**Prephenate dehydrogenase (tyrA) in Bordetella pertussis**

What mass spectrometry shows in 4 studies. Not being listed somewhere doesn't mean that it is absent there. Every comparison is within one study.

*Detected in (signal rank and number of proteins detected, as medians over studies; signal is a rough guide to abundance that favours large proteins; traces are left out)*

* cultured cells: #640 of 1500 (4 studies, 540 to 680)

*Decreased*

* iron-depleted vs iron-replete medium, wild type, in Bordetella pertussis Tohama I cultured in Steiner-Scholte medium: quantified only in WT iron-replete (n=4)
* iron-depleted vs iron-replete medium, hfq mutant, in Bordetella pertussis Tohama I cultured in Steiner-Scholte medium: quantified only in hfq mutant iron-replete (n=4)